# Mus musculus Scube1 Signal peptide, CUB and EGF-like domain-containing protein 1

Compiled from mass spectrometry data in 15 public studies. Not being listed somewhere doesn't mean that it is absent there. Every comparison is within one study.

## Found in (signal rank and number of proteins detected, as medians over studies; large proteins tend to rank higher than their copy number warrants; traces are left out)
• cerebrospinal fluid	rank 580 of 1900 (4 studies, 250 to 1200)
• cortical neurons	rank 2600 of 5400 (3 studies, 1400 to 3600)
• primary neurons	rank 5000 of 9200 (1 study)
• embryo head	rank 4500 of 7400 (1 study)
• cerebral cortex	rank 4500 of 6800 (1 study)
• striatum	rank 5200 of 8800 (1 study)
• brain	rank 5600 of 9900 (1 study)

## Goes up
• liver-specific Uox knockout vs control — kidney of mice with hepatocyte-specific Uox deletion and control mice — quantified only in Uox cko (n=6)
• proximal tubule megalin deletion vs Cre-negative control, before cardiac arrest and CPR — 24 h urine collections from adult LRP2(fl/fl);apoE-Cre mice — 5.4× (n=2)

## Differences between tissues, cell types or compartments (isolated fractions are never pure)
• cranial vs spinal motor neurons, both untreated at 0 h — Mus musculus — 1.8× higher (n=2)